Title: Protein composition of human amniotic fluid supernatant from healthy singleton pregnancies (rows 1–219 of 1759)

Amniotic fluid was collected by amniocentesis from singleton pregnancies carrying healthy fetuses, over a broad range of mid-to-late gestation. The cell-free supernatant was digested and analysed by data-independent acquisition mass spectrometry. Amniotic fluid is built from fetal urine, lung fluid, transudate across fetal skin and membranes, and secretions from the decidua and placenta.

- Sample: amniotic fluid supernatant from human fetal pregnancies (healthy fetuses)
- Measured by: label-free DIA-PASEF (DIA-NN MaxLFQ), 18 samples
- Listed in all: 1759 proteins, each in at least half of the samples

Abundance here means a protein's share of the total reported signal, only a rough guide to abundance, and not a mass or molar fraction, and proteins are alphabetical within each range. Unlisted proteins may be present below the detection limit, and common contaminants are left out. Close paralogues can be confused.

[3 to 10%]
- ALB Albumin [P02768]
- TF Serotransferrin [P02787]

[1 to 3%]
- AHSG Alpha-2-HS-glycoprotein [P02765]
- AMBP Protein AMBP [P02760]
- APOA1 Apolipoprotein A-I [P02647]
- C3 Complement C3 [P01024]
- CST3 Cystatin-C [P01034]
- FN1 Fibronectin [P02751]
- GC Vitamin D-binding protein [P02774]
- HPX Hemopexin [P02790]
- IGFBP1 Insulin-like growth factor-binding protein 1 [P08833]
- IGHG1 Immunoglobulin heavy constant gamma 1 [P01857]
- IGKC Immunoglobulin kappa constant [P01834]
- IGKV3-20 Immunoglobulin kappa variable 3-20 [P01619]
- KNG1 Kininogen-1 [P01042]
- LUM Lumican [P51884]
- ORM1 Alpha-1-acid glycoprotein 1 [P02763]
- RBP4 Retinol-binding protein 4 [P02753]
- SERPINA1 Alpha-1-antitrypsin [P01009]
- SERPINA3 Alpha-1-antichymotrypsin [P01011]
- SERPINC1 Antithrombin-III [P01008]
- TTR Transthyretin [P02766]

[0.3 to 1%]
- A1BG Alpha-1B-glycoprotein [P04217]
- AFP Alpha-fetoprotein [P02771]
- AGT Angiotensinogen [P01019]
- APOA4 Apolipoprotein A-IV [P06727]
- B2M Beta-2-microglobulin [P61769]
- CCN3 CCN family member 3 [P48745]
- CFB Complement factor B [P00751]
- CLU Clusterin [P10909]
- COL1A1 Collagen alpha-1(I) chain [P02452]
- COL3A1 Collagen alpha-1(III) chain [P02461]
- COL5A1 Collagen alpha-1(V) chain [P20908]
- COL6A3 Collagen alpha-3(VI) chain [P12111]
- CP Ceruloplasmin [P00450]
- DLK1 Protein delta homolog 1 [P80370]
- DMBT1 Scavenger receptor cysteine-rich domain-containing protein DMBT1 [Q9UGM3]
- EFEMP1 EGF-containing fibulin-like extracellular matrix protein 1 [Q12805]
- F2 Prothrombin [P00734]
- FETUB Fetuin-B [Q9UGM5]
- GSN Gelsolin [P06396]
- HRG Histidine-rich glycoprotein [P04196]
- HSPG2 Basement membrane-specific heparan sulfate proteoglycan core protein [P98160]
- IGFBP3 Insulin-like growth factor-binding protein 3 [P17936]
- IGHA1 Immunoglobulin heavy constant alpha 1 [P01876]
- IGHG2 Immunoglobulin heavy constant gamma 2 [P01859]
- IGHG3 Immunoglobulin heavy constant gamma 3 [P01860]
- IGHV3-7 Immunoglobulin heavy variable 3-7 [P01780]
- IGKV3D-11/IGKV3-11 Immunoglobulin kappa variable 3D-11 [A0A0A0MRZ8]
- IGLL5 Immunoglobulin lambda-like polypeptide 5 [B9A064]
- ITIH4 Inter-alpha-trypsin inhibitor heavy chain H4 [Q14624]
- LRG1 Leucine-rich alpha-2-glycoprotein [P02750]
- ORM2 Alpha-1-acid glycoprotein 2 [P19652]
- PAEP Glycodelin [P09466]
- PCOLCE Procollagen C-endopeptidase enhancer 1 [Q15113]
- PLG Plasminogen [P00747]
- PRG2 Bone marrow proteoglycan [P13727]
- PRL Prolactin [P01236]
- PTGDS Prostaglandin-H2 D-isomerase [P41222]
- SERPINA6 Corticosteroid-binding globulin [P08185]
- SERPIND1 Heparin cofactor 2 [P05546]
- SERPINF1 Pigment epithelium-derived factor [P36955]
- SERPINF2 Alpha-2-antiplasmin [P08697]
- SERPING1 Plasma protease C1 inhibitor [P05155]
- SPARC SPARC [P09486]
- TGFBI Transforming growth factor-beta-induced protein ig-h3 [Q15582]
- TIMP1 Metalloproteinase inhibitor 1 [P01033]
- VTN Vitronectin [P04004]

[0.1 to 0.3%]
- A2M Alpha-2-macroglobulin [P01023]
- ACTB/ACTG1 Actin, cytoplasmic 1 [P60709]
- ACTBL2 Beta-actin-like protein 2 [Q562R1]
- ACTG2 Actin, gamma-enteric smooth muscle [P63267]
- AFM Afamin [P43652]
- AGRN Agrin [O00468]
- ANPEP Aminopeptidase N [P15144]
- ANXA2 Annexin A2 [P07355]
- APOA2 Apolipoprotein A-II [P02652]
- APOH Beta-2-glycoprotein 1 [P02749]
- AZGP1 Zinc-alpha-2-glycoprotein [P25311]
- C4A/C4B Complement C4-A [P0C0L4]
- C9 Complement component C9 [P02748]
- CD14 Monocyte differentiation antigen CD14 [P08571]
- CD248 Endosialin [Q9HCU0]
- CD59 CD59 glycoprotein [P13987]
- CFD Complement factor D [P00746]
- CFH Complement factor H [P08603]
- CFI Complement factor I [P05156]
- COL1A2 Collagen alpha-2(I) chain [P08123]
- COL6A1 Collagen alpha-1(VI) chain [P12109]
- CPM Carboxypeptidase M [P14384]
- CST6 Cystatin-M [Q15828]
- CSTB Cystatin-B [P04080]
- DAG1 Dystroglycan 1 [Q14118]
- DCN Decorin [P07585]
- ECM1 Extracellular matrix protein 1 [Q16610]
- F12 Coagulation factor XII [P00748]
- FAM3C Protein FAM3C [Q92520]
- FBLN1 Fibulin-1 [P23142]
- FCGBP IgGFc-binding protein [Q9Y6R7]
- FGB Fibrinogen beta chain [P02675]
- FGG Fibrinogen gamma chain [P02679]
- FLT1 Vascular endothelial growth factor receptor 1 [P17948]
- FRMPD1 FERM and PDZ domain-containing protein 1 [Q5SYB0]
- FSTL1 Follistatin-related protein 1 [Q12841]
- FSTL3 Follistatin-related protein 3 [O95633]
- GM2A Ganglioside GM2 activator [P17900]
- HBA1 Hemoglobin subunit alpha [P69905]
- HBB Hemoglobin subunit beta [P68871]
- HP/HPR Haptoglobin [P00738]
- IGFBP2 Insulin-like growth factor-binding protein 2 [P18065]
- IGFBP4 Insulin-like growth factor-binding protein 4 [P22692]
- IGFBP7 Insulin-like growth factor-binding protein 7 [Q16270]
- IGHG4 Immunoglobulin heavy constant gamma 4 [P01861]
- IGHV2-70D Immunoglobulin heavy variable 2-70D [A0A0C4DH43]
- IGHV3-74 Immunoglobulin heavy variable 3-74 [A0A0B4J1X5]
- IGHV4-61/IGHV4-39/IGHV4-59/… Immunoglobulin heavy variable 4-61 [A0A0C4DH41]
- IGKV1-5 Immunoglobulin kappa variable 1-5 [P01602]
- IGKV3D-20/IGKV3-20 Immunoglobulin kappa variable 3D-20 [A0A0C4DH25]
- IGLV1-47 Immunoglobulin lambda variable 1-47 [P01700]
- ITIH2 Inter-alpha-trypsin inhibitor heavy chain H2 [P19823]
- LCN2 Neutrophil gelatinase-associated lipocalin [P80188]
- LMAN2 Vesicular integral-membrane protein VIP36 [Q12907]
- LOX Protein-lysine 6-oxidase [P28300]
- LTBP1 Latent-transforming growth factor beta-binding protein 1 [Q14766]
- LTBP4 Latent-transforming growth factor beta-binding protein 4 [Q8N2S1]
- LYZ Lysozyme C [P61626]
- MSLN Mesothelin [Q13421]
- MUC5AC Mucin-5AC [P98088]
- MUC5B Mucin-5B [Q9HC84]
- NID1 Nidogen-1 [P14543]
- NID2 Nidogen-2 [Q14112]
- PGLYRP2 N-acetylmuramoyl-L-alanine amidase [Q96PD5]
- PLTP Phospholipid transfer protein [P55058]
- POSTN Periostin [Q15063]
- PROCR Endothelial protein C receptor [Q9UNN8]
- RNASE1 Ribonuclease pancreatic [P07998]
- S100A8 Protein S100-A8 [P05109]
- S100A9 Protein S100-A9 [P06702]
- SERPINA4 Kallistatin [P29622]
- SERPINA7 Thyroxine-binding globulin [P05543]
- SERPINE1 Plasminogen activator inhibitor 1 [P05121]
- SERPINE2 Glia-derived nexin [P07093]
- SFTPB Pulmonary surfactant-associated protein B [P07988]
- SHBG Sex hormone-binding globulin [P04278]
- SOD3 Extracellular superoxide dismutase [Cu-Zn] [P08294]
- THBS1 Thrombospondin-1 [P07996]
- VSIG4 V-set and immunoglobulin domain-containing protein 4 [Q9Y279]
- WFDC2 WAP four-disulfide core domain protein 2 [Q14508]

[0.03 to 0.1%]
- ANGPTL2 Angiopoietin-related protein 2 [Q9UKU9]
- ANXA1 Annexin A1 [P04083]
- ANXA6 Annexin A6 [P08133]
- AOC1 Diamine oxidase [copper-containing] [P19801]
- B4GALT1 Beta-1,4-galactosyltransferase 1 [P15291]
- BTD Biotinidase [P43251]
- C2 Complement C2 [P06681]
- C4B Complement C4-B [P0C0L5]
- C5 Complement C5 [P01031]
- C7 Complement component C7 [P10643]
- CALR Calreticulin [P27797]
- CD44 CD44 antigen [P16070]
- CDH11 Cadherin-11 [P55287]
- CDH13 Cadherin-13 [P55290]
- CFHR2/CFHR1 Complement factor H-related protein 2 [P36980]
- CLEC3B Tetranectin [P05452]
- COL12A1 Collagen alpha-1(XII) chain [Q99715]
- COL15A1 Collagen alpha-1(XV) chain [P39059]
- COL4A2 Collagen alpha-2(IV) chain [P08572]
- COLEC12 Collectin-12 [Q5KU26]
- COMP Cartilage oligomeric matrix protein [P49747]
- CPB2 Carboxypeptidase B2 [Q96IY4]
- CRNN Cornulin [Q9UBG3]
- DEFA1/DEFA3 Neutrophil defensin 1 [P59665]
- DSC2 Desmocollin-2 [Q02487]
- ENPP2 Autotaxin [Q13822]
- F10 Coagulation factor X [P00742]
- FBLN2 Fibulin-2 [P98095]
- FGA Fibrinogen alpha chain [P02671]
- GPX3 Glutathione peroxidase 3 [P22352]
- HBG2 Hemoglobin subunit gamma-2 [P69892]
- ICAM1 Intercellular adhesion molecule 1 [P05362]
- IGFALS Insulin-like growth factor-binding protein complex acid labile subunit [P35858]
- IGFBP5 Insulin-like growth factor-binding protein 5 [P24593]
- IGFBP6 Insulin-like growth factor-binding protein 6 [P24592]
- IGHV5-51 Immunoglobulin heavy variable 5-51 [A0A0C4DH38]
- IGHV6-1 Immunoglobulin heavy variable 6-1 [A0A0B4J1U7]
- IGKV2D-24/IGKV2-24 Probable non-functional immunoglobulin kappa variable 2D-24 [A0A075B6R9]
- IGKV3D-15 Immunoglobulin kappa variable 3D-15 [A0A087WSY6]
- IGKV4-1 Immunoglobulin kappa variable 4-1 [P06312]
- IGLC2/IGLC3 Immunoglobulin lambda constant 2 [P0DOY2]
- IGLC7 Immunoglobulin lambda constant 7 [A0M8Q6]
- IL1RAP Interleukin-1 receptor accessory protein [Q9NPH3]
- ISM2 Isthmin-2 [Q6H9L7]
- ITIH1 Inter-alpha-trypsin inhibitor heavy chain H1 [P19827]
- KLKB1 Plasma kallikrein [P03952]
- LCN15 Lipocalin-15 [Q6UWW0]
- LCP1 Plastin-2 [P13796]
- LGALS3BP Galectin-3-binding protein [Q08380]
- MUC13 Mucin-13 [Q9H3R2]
- NOTUM Palmitoleoyl-protein carboxylesterase NOTUM [Q6P988]
- NPC2 NPC intracellular cholesterol transporter 2 [P61916]
- OLFML3 Olfactomedin-like protein 3 [Q9NRN5]
- PAPPA2 Pappalysin-2 [Q9BXP8]
- PFN1 Profilin-1 [P07737]
- PI16 Peptidase inhibitor 16 [Q6UXB8]
- POTEI/ACTB/ACTG1 POTE ankyrin domain family member I [P0CG38]
- PROS1 Vitamin K-dependent protein S [P07225]
- PSG2 Pregnancy-specific beta-1-glycoprotein 2 [P11465]
- QSOX1 Sulfhydryl oxidase 1 [O00391]
- RECK Reversion-inducing cysteine-rich protein with Kazal motifs [O95980]
- RETN Resistin [Q9HD89]
- SCGB3A1 Secretoglobin family 3A member 1 [Q96QR1]
- SCUBE2 Signal peptide, CUB and EGF-like domain-containing protein 2 [Q9NQ36]
- SHISA5 Protein shisa-5 [Q8N114]
- SI Sucrase-isomaltase, intestinal [P14410]
- SPP1 Osteopontin [P10451]
- TFF3 Trefoil factor 3 [Q07654]
- THY1 Thy-1 membrane glycoprotein [P04216]
- TXN Thioredoxin [P10599]
- YWHAZ 14-3-3 protein zeta/delta [P63104]

Plasma-derived proteins lead the list, including albumin, transferrin, immunoglobulins, apolipoprotein A-I and protease inhibitors. This reflects the fluid's origin as a filtrate of maternal and fetal blood. Several proteins point to specific pregnancy sources: IGFBP1 is a major secretory product of the decidua, alpha-fetoprotein is made by the fetal liver and yolk sac, and cystatin-C and prostaglandin-H2 D-isomerase are abundant in fetal urine and other body fluids.'